Homo sapiens Uncharacterized protein C1orf159 (C1orf159)

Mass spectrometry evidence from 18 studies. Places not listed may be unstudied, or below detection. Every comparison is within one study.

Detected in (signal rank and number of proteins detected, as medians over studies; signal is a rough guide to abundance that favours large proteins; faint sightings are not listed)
• Flp-In T-REx 293 cells; rank 4500 of 8300 (1 study)
• HEK293 cells; rank 5200 of 8100 (2 studies, 4800 to 5600)
• HCT116 cells; rank 6800 of 11000 (1 study)
• MDA-MB-468 cells; rank 7400 of 11000 (1 study)

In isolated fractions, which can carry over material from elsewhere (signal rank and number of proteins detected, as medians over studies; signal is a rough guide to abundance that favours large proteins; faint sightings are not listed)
• A549 cells, early endosomes (Homo sapiens with Influenza A virus); rank 1600 of 7400 (1 study)
• HEK293 cells, mitochondria; rank 2000 of 7000 (2 studies, 1900 to 2000)

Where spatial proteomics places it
• mitochondrion (UniProt gives membrane); NCI-H1568 cells, NCI-H1975 cells, NCI-H2009 cells, NCI-H727 cells
• plasma membrane; HCC827 cells, NCI-H322 cells, U251 cells

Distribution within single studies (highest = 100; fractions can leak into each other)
• HCC1419 cells 100, T47D cells 99, MCF7 cells 95, CAL-51 cells 82, down to HCC38 cells 52
• SEM cells cell surface 100, KOPN-8 cells cell surface 83, REH cells cell surface 77, RS4;11 cells cell surface 34, down to SUP-B15 cells cell surface 13

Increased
• auxin-induced UPF1 depletion (15 h) vs DMSO — human HCT116 cells with auxin-inducible degron-tagged UPF1 — 1.6× (n=5)
• auxin-induced UPF1 depletion (18 h) vs DMSO — human HCT116 cells with auxin-inducible degron-tagged UPF1 — 1.6× (n=5)
• auxin-induced UPF1 depletion (24 h) vs DMSO — human HCT116 cells with auxin-inducible degron-tagged UPF1 — 1.5× (n=4)
• H2O2 (60 min) vs untreated — chromatin fraction of human U2OS cells — 2.7× (n=4)

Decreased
• COX6B1 knockout vs wild type — human HEK293 cells — 2.3× (n=3)
• hypoxia (1% O2, 1 week) vs normoxia (21% O2) — human HEK293 wild-type cells — 1.6× (n=3)
• DMAG-17 (3 days) vs untreated — proliferative early-passage human IMR90 lung fibroblasts — 2× (n=3)
• serum starvation (0.01% FBS, 1 day) vs complete medium — proliferative early-passage human IMR90 lung fibroblasts — quantified only in untreated (n=3)

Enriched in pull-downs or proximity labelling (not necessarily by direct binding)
• anti-PD-L1 proximity biotinylation pull-down vs IgG1 isotype control — streptavidin pull-downs of surface proximity-biotinylated proteins from human BLM melanoma cells — 2.9× (n=3)
• biotinylated glycoproteins vs non-biotinylated background, parental cells — cell surface of human 293T cells — 48× (n=4)

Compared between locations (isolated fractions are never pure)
• late vs early endosomes, infected without amphotericin B — Homo sapiens A549 cells — 2.4× lower (n=3)
• nucleus vs cytosol — human neural stem cells — 1.6× lower (n=4)